Title: Interaction partners of endogenously FLAG-tagged TTC30A in human HEK293T cells

TTC30A (IFT70A) is a component of intraflagellar transport complex B (IFT-B), the machinery that moves cargo along cilia and is needed to build them. Its close paralogue TTC30B is thought to do the same job. Here a FLAG tag was added to the endogenous TTC30A gene in HEK293T cells by CRISPR/Cas9. Complexes were pulled down with anti-FLAG beads after 16 h of serum starvation, which promotes cilium assembly, and compared with the same pull-down from untagged cells treated with an empty Cas9 vector.

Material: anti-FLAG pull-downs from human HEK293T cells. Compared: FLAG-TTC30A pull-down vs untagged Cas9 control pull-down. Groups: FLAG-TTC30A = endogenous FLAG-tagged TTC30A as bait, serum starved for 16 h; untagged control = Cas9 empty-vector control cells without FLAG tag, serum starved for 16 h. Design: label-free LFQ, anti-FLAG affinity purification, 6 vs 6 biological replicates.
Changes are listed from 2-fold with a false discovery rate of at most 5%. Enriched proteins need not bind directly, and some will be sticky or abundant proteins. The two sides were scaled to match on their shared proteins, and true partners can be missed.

Of 1867 proteins tested, 21 were enriched.

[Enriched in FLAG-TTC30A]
gene	accession	protein	factor	replicates_agreeing	q
IFT172	Q9UG01	Intraflagellar transport protein 172 homolog	660-fold	6/6	2e-05
IFT81	Q8WYA0	Intraflagellar transport protein 81 homolog	420-fold	6/6	2e-12
IFT74	Q96LB3	Intraflagellar transport protein 74 homolog	410-fold	6/6	2e-09
IFT52	Q9Y366	Intraflagellar transport protein 52 homolog	330-fold	6/6	2e-09
IFT56	A0AVF1	Intraflagellar transport protein 56	280-fold	6/6	1e-07
IFT80	Q9P2H3	Intraflagellar transport protein 80 homolog	280-fold	6/6	1e-11
IFT27	Q9BW83	Intraflagellar transport protein 27 homolog	52-fold	6/6	2e-10
IFT25	Q9Y547	Intraflagellar transport protein 25 homolog	43-fold	6/6	2e-12
LIAT1	Q6ZQX7	Protein LIAT1	3.7-fold	6/6	0.0001
ODR4	Q5SWX8	Protein odr-4 homolog	3.5-fold	6/6	1e-06
MYCBP	Q99417	c-Myc-binding protein	2.6-fold	6/6	0.0004
METTL26	Q96S19	Methyltransferase-like 26	2.2-fold	6/6	0.005

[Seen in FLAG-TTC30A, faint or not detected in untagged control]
gene	protein_id	description	replicates_detected
IFT88	Q13099	Intraflagellar transport protein 88 homolog	6/6
IFT22	Q9H7X7	Intraflagellar transport protein 22 homolog	6/6
CLUAP1	Q96AJ1	Clusterin-associated protein 1	6/6
IFT20	Q8IY31	Intraflagellar transport protein 20 homolog	6/6
TRAF3IP1	Q8TDR0	TRAF3-interacting protein 1	6/6
RPP25L	Q8N5L8	Ribonuclease P protein subunit p25-like protein	5/6
PTBP2	Q9UKA9	Polypyrimidine tract-binding protein 2	5/6
AACS	Q86V21	Acetoacetyl-CoA synthetase	5/6
RNGTT	O60942	mRNA-capping enzyme	6/6

The most enriched proteins are nearly all IFT-B subunits, from both the IFT-B1 core (IFT81, IFT74, IFT52, IFT56, IFT88, IFT27, IFT25, IFT22) and the IFT-B2 subcomplex (IFT172, IFT80, CLUAP1, IFT20, TRAF3IP1). This fits TTC30A sitting at the junction between the two subcomplexes. The few non-IFT proteins, either modestly enriched or detected only with the bait, have no established ciliary role and should be treated as candidates.